**PBE2 (Proteasome subunit beta type-5-B) in Arabidopsis thaliana [Q9LIP2]**

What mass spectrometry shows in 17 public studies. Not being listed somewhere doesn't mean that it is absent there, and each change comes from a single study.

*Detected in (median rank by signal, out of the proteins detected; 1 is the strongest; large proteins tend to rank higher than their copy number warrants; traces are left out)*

* seedling (Arabidopsis thaliana with Actinacidiphila bryophytorum) — no. 910 of 2400 (1 study)
* seedling (Arabidopsis thaliana with Actinacidiphila cocklensis) — no. 990 of 2400 (1 study)
* seed — no. 2500 of 7800 (1 study)
* mature pollen — no. 1800 of 3700 (1 study)
* seedling — no. 2500 of 5000 (5 studies, 1100 to 3900)
* cell suspension culture — no. 2400 of 4800 (1 study)
* root — no. 3400 of 5700 (4 studies, 660 to 4500)
* whole plant — no. 4200 of 8500 (2 studies, 3100 to 5300)

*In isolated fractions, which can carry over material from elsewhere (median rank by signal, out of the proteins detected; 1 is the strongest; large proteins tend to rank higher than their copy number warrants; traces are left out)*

* cell suspension culture, soluble fraction — no. 540 of 6000 (1 study)

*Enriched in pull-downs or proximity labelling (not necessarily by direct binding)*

* PAG1 pull-down vs untagged Col-0 control, both without ATP [affinity purifications from Arabidopsis thaliana seedlings]: quantified only in PAG1 no ATP (n=3)
* RPT4a pull-down vs untagged Col-0 control, both without ATP [affinity purifications from Arabidopsis thaliana seedlings]: quantified only in RPT4a no ATP (n=3)
* RPT4b pull-down vs untagged Col-0 control, both without ATP [affinity purifications from Arabidopsis thaliana seedlings]: quantified only in RPT4b no ATP (n=3)
* PAG1 pull-down vs untagged Col-0 control, both with ATP [affinity purifications from Arabidopsis thaliana seedlings]: quantified only in PAG1 +ATP (n=3)
* RPT4a pull-down vs untagged Col-0 control, both with ATP [affinity purifications from Arabidopsis thaliana seedlings]: quantified only in RPT4a +ATP (n=3)
* 3HA-FBW2 pull-down in ago1-27 mutant vs Col-0 control [anti-HA immunoprecipitates from Arabidopsis thaliana seedlings]: quantified only in FBW2 in ago1-27 (n=4)